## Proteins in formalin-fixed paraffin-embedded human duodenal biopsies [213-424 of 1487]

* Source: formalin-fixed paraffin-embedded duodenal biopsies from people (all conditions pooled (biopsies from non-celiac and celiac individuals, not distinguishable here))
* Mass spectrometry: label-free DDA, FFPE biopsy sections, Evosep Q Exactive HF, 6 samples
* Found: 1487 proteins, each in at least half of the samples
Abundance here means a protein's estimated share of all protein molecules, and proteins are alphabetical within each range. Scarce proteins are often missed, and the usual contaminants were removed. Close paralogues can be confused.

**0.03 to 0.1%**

| Gene | Name |
| --- | --- |
| ACAA1 | 3-ketoacyl-CoA thiolase, peroxisomal |
| ACAA2 | 3-ketoacyl-CoA thiolase, mitochondrial |
| ACTR3 | Actin-related protein 3 |
| ADA | Adenosine deaminase |
| ADIRF | Adipogenesis regulatory factor |
| ANPEP | Aminopeptidase N |
| ANXA13 | Annexin A13 |
| ANXA6 | Annexin A6 |
| APRT | Adenine phosphoribosyltransferase |
| ARL6IP5 | PRA1 family protein 3 |
| ARPC3 | Actin-related protein 2/3 complex subunit 3 |
| ATP1B1 | Sodium/potassium-transporting ATPase subunit beta-1 |
| ATP5MG | ATP synthase F(0) complex subunit g, mitochondrial |
| ATP5PB | ATP synthase peripheral stalk subunit b, mitochondrial |
| ATP5PF | ATP synthase peripheral stalk subunit F6, mitochondrial |
| CALD1 | Caldesmon |
| CALR | Calreticulin |
| CANX | Calnexin |
| CAPZA1 | F-actin-capping protein subunit alpha-1 |
| CAT | Catalase |
| CAVIN1 | Caveolae-associated protein 1 |
| CD74 | HLA class II histocompatibility antigen gamma chain |
| CKMT1A | Creatine kinase U-type, mitochondrial |
| CLC | Galectin-10 |
| CLIC1 | Chloride intracellular channel protein 1 |
| CLTA | Clathrin light chain A |
| CLTC | Clathrin heavy chain 1 |
| CMBL | Carboxymethylenebutenolidase homolog |
| CMPK1 | UMP-CMP kinase |
| CNN1 | Calponin-1 |
| COTL1 | Coactosin-like protein |
| CTSD | Cathepsin D |
| CYB5A | Cytochrome b5 |
| CYB5R3 | NADH-cytochrome b5 reductase 3 |
| DAD1 | Dolichyl-diphosphooligosaccharide--protein glycosyltransferase subunit DAD1 |
| DBI | Acyl-CoA-binding protein |
| DDOST | Dolichyl-diphosphooligosaccharide--protein glycosyltransferase 48 kDa subunit |
| DDT | D-dopachrome decarboxylase |
| DDX39B/DDX39A | Spliceosome RNA helicase DDX39B |
| DECR1 | 2,4-dienoyl-CoA reductase [(3E)-enoyl-CoA-producing], mitochondrial |
| DLD | Dihydrolipoyl dehydrogenase, mitochondrial |
| DMBT1 | Scavenger receptor cysteine-rich domain-containing protein DMBT1 |
| ECH1 | Delta(3,5)-Delta(2,4)-dienoyl-CoA isomerase, mitochondrial |
| EEF1D | Elongation factor 1-delta |
| EEF1G | Elongation factor 1-gamma |
| EIF4A1 | Eukaryotic initiation factor 4A-I |
| EIF4H | Eukaryotic translation initiation factor 4H |
| EIF5A | Eukaryotic translation initiation factor 5A-1 |
| ETFA | Electron transfer flavoprotein subunit alpha, mitochondrial |
| FKBP1A | Peptidyl-prolyl cis-trans isomerase FKBP1A |
| FTL | Ferritin light chain |
| GANAB | Neutral alpha-glucosidase AB |
| GLRX | Glutaredoxin-1 |
| GNB4/GNB2 | Guanine nucleotide-binding protein subunit beta-4 |
| GOT2 | Aspartate aminotransferase, mitochondrial |
| GSN | Gelsolin |
| GSTK1 | Glutathione S-transferase kappa 1 |
| HEBP1 | Heme-binding protein 1 |
| HLA-DRA/HLA-DQA2 | HLA class II histocompatibility antigen, DR alpha chain |
| HNRNPA3 | Heterogeneous nuclear ribonucleoprotein A3 |
| HNRNPD | Heterogeneous nuclear ribonucleoprotein D0 |
| HNRNPF | Heterogeneous nuclear ribonucleoprotein F |
| HNRNPU | Heterogeneous nuclear ribonucleoprotein U |
| HSD17B4 | Peroxisomal multifunctional enzyme type 2 |
| HSP90AB1 | Heat shock protein HSP 90-beta |
| IGKV3-20/IGKV3D-20 | Immunoglobulin kappa variable 3-20 |
| ITLN2 | Intelectin-2 |
| JCHAIN | Immunoglobulin J chain |
| LCP1 | Plastin-2 |
| LDHB | L-lactate dehydrogenase B chain |
| LGALS1 | Galectin-1 |
| LMNB1 | Lamin-B1 |
| LSM3 | U6 snRNA-associated Sm-like protein LSm3 |
| LUM | Lumican |
| MACROH2A1 | Core histone macro-H2A.1 |
| MAOA | Amine oxidase [flavin-containing] A |
| MDH1 | Malate dehydrogenase, cytoplasmic |
| MGST3 | Glutathione S-transferase 3, mitochondrial |
| MYH14 | Myosin-14 |
| NACA | Nascent polypeptide-associated complex subunit alpha |
| NCL | Nucleolin |
| NDUFA13 | NADH dehydrogenase [ubiquinone] 1 alpha subcomplex subunit 13 |
| NDUFA4 | Cytochrome c oxidase subunit NDUFA4 |
| NDUFB1 | NADH dehydrogenase [ubiquinone] 1 beta subcomplex subunit 1 |
| NDUFB4 | NADH dehydrogenase [ubiquinone] 1 beta subcomplex subunit 4 |
| NDUFS3 | NADH dehydrogenase [ubiquinone] iron-sulfur protein 3, mitochondrial |
| NHERF1 | Na(+)/H(+) exchange regulatory cofactor NHE-RF1 |
| NME2 | Nucleoside diphosphate kinase B |
| NPM1 | Nucleophosmin |
| OTC | Ornithine transcarbamylase, mitochondrial |
| PCBP1 | Poly(rC)-binding protein 1 |
| PDIA4 | Protein disulfide-isomerase A4 |
| PDLIM1 | PDZ and LIM domain protein 1 |
| PEPD | Xaa-Pro dipeptidase |
| PGAM1 | Phosphoglycerate mutase 1 |
| PGD | 6-phosphogluconate dehydrogenase, decarboxylating |
| PGRMC1 | Membrane-associated progesterone receptor component 1 |
| PGRMC2 | Membrane-associated progesterone receptor component 2 |
| PHB2 | Prohibitin-2 |
| PLS1 | Plastin-1 |
| PRDX3 | Thioredoxin-dependent peroxide reductase, mitochondrial |
| PRDX6 | Peroxiredoxin-6 |
| PSMA7 | Proteasome subunit alpha type-7 |
| PSMB10 | Proteasome subunit beta type-10 |
| PSMB2 | Proteasome subunit beta type-2 |
| PSMB3 | Proteasome subunit beta type-3 |
| PYCARD | Apoptosis-associated speck-like protein containing a CARD |
| RAB11B/RAB11A | Ras-related protein Rab-11B |
| RAB5C | Ras-related protein Rab-5C |
| RAB6A | Ras-related protein Rab-6A |
| RAB7A | Ras-related protein Rab-7a |
| RAC2/RAC1/RAC3 | Ras-related C3 botulinum toxin substrate 2 |
| RACK1 | Small ribosomal subunit protein RACK1 |
| RAN | GTP-binding nuclear protein Ran |
| RAP1B/RAP1A/RAP1BL | Ras-related protein Rap-1b |
| REG1A/REG1B | Lithostathine-1-alpha |
| RHOA/RHOC | Transforming protein RhoA |
| RPL10A | Large ribosomal subunit protein uL1 |
| RPL11 | Large ribosomal subunit protein uL5 |
| RPL14 | Large ribosomal subunit protein eL14 |
| RPL15 | Large ribosomal subunit protein eL15 |
| RPL19 | Large ribosomal subunit protein eL19 |
| RPL26/RPL26L1 | Large ribosomal subunit protein uL24 |
| RPL27 | Large ribosomal subunit protein eL27 |
| RPL28 | Large ribosomal subunit protein eL28 |
| RPL35 | Large ribosomal subunit protein uL29 |
| RPL36 | Large ribosomal subunit protein eL36 |
| RPL38 | Large ribosomal subunit protein eL38 |
| RPL4 | Large ribosomal subunit protein uL4 |
| RPL7A | Large ribosomal subunit protein eL8 |
| RPL8 | Large ribosomal subunit protein uL2 |
| RPLP0/RPLP0P6 | Large ribosomal subunit protein uL10 |
| RPN1 | Dolichyl-diphosphooligosaccharide--protein glycosyltransferase subunit 1 |
| RPN2 | Dolichyl-diphosphooligosaccharide--protein glycosyltransferase subunit 2 |
| RPS11 | Small ribosomal subunit protein uS17 |
| RPS12 | Small ribosomal subunit protein eS12 |
| RPS2 | Small ribosomal subunit protein uS5 |
| RPS21 | Small ribosomal subunit protein eS21 |
| S100A11 | Protein S100-A11 |
| S100A14 | Protein S100-A14 |
| S100A4 | Protein S100-A4 |
| SEC22B | Vesicle-trafficking protein SEC22b |
| SERPINB1 | Leukocyte elastase inhibitor |
| SFN | 14-3-3 protein sigma |
| SI | Sucrase-isomaltase, intestinal |
| SLC25A3 | Solute carrier family 25 member 3 |
| SMIM24 | Small integral membrane protein 24 |
| SNRPD3 | Small nuclear ribonucleoprotein Sm D3 |
| SNRPG/SNRPGP15 | Small nuclear ribonucleoprotein G |
| SOD2 | Superoxide dismutase [Mn], mitochondrial |
| SRSF1 | Serine/arginine-rich splicing factor 1 |
| SRSF2/SRSF8 | Serine/arginine-rich splicing factor 2 |
| SSBP1 | Single-stranded DNA-binding protein, mitochondrial |
| SSR4 | Translocon-associated protein subunit delta |
| SUCLG2 | Succinate--CoA ligase [GDP-forming] subunit beta, mitochondrial |
| SULT2A1 | Sulfotransferase 2A1 |
| SURF4 | Surfeit locus protein 4 |
| TBCA | Tubulin-specific chaperone A |
| TBCB | Tubulin-folding cofactor B |
| TKT | Transketolase |
| TPD52 | Tumor protein D52 |
| TPM2 | Tropomyosin beta chain |
| TST | Thiosulfate sulfurtransferase |
| TUBB4B | Tubulin beta-4B chain |
| UBA1 | Ubiquitin-like modifier-activating enzyme 1 |
| UBE2L3/UBE2L5 | Ubiquitin-conjugating enzyme E2 L3 |
| UBE2N/UBE2NL | Ubiquitin-conjugating enzyme E2 N |
| UQCRC1 | Cytochrome b-c1 complex subunit 1, mitochondrial |
| UQCRC2 | Cytochrome b-c1 complex subunit 2, mitochondrial |
| UQCRFS1/UQCRFS1P1 | Cytochrome b-c1 complex subunit Rieske, mitochondrial |
| UQCRQ | Cytochrome b-c1 complex subunit 8 |
| VCL | Vinculin |
| XRCC6 | X-ray repair cross-complementing protein 6 |
| YWHAB | 14-3-3 protein beta/alpha |

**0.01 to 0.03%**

| Gene | Name |
| --- | --- |
| ALDH1B1 | Aldehyde dehydrogenase X, mitochondrial |
| BDH2 | Dehydrogenase/reductase SDR family member 6 |
| CCT8 | T-complex protein 1 subunit theta |
| CDH17 | Cadherin-17 |
| COL1A1 | Collagen alpha-1(I) chain |
| CSRP1 | Cysteine and glycine-rich protein 1 |
| DLST | Dihydrolipoyllysine-residue succinyltransferase component of 2-oxoglutarate dehydrogenase complex, mitochondrial |
| DYNLRB2/DYNLRB1 | Dynein light chain roadblock-type 2 |
| EFHD2 | EF-hand domain-containing protein D2 |
| ETHE1 | Persulfide dioxygenase ETHE1, mitochondrial |
| FCGBP | IgGFc-binding protein |
| GNA11/GNA14 | Guanine nucleotide-binding protein subunit alpha-11 |
| GOT1 | Aspartate aminotransferase, cytoplasmic |
| GSTO1 | Glutathione S-transferase omega-1 |
| HADH | Hydroxyacyl-coenzyme A dehydrogenase, mitochondrial |
| HLA-C | HLA class I histocompatibility antigen, C alpha chain |
| HSD17B2 | 17-beta-hydroxysteroid dehydrogenase type 2 |
| IGKV2-29/IGKV2D-26/IGKV2D-29/… | Immunoglobulin kappa variable 2-29 |
| PRG2 | Bone marrow proteoglycan |
| PRKCSH | Glucosidase 2 subunit beta |
| PSMA4 | Proteasome subunit alpha type-4 |
| PSMB1 | Proteasome subunit beta type-1 |
| PSMB9 | Proteasome subunit beta type-9 |
| RAB2A/RAB2B | Ras-related protein Rab-2A |
| RAD23B | UV excision repair protein RAD23 homolog B |
| RNASE2 | Non-secretory ribonuclease |
| RPL9 | Large ribosomal subunit protein uL6 |
| RPS15A | Small ribosomal subunit protein uS8 |
| RPS24 | Small ribosomal subunit protein eS24 |
| SDHA | Succinate dehydrogenase [ubiquinone] flavoprotein subunit, mitochondrial |
| SELENBP1 | Methanethiol oxidase |
| SFPQ | Splicing factor, proline- and glutamine-rich |
| SNRPD2 | Small nuclear ribonucleoprotein Sm D2 |
| SORD | Sorbitol dehydrogenase |
| SRI | Sorcin |
| SRSF3 | Serine/arginine-rich splicing factor 3 |
| TALDO1 | Transaldolase |
| TGM2 | Protein-glutamine gamma-glutamyltransferase 2 |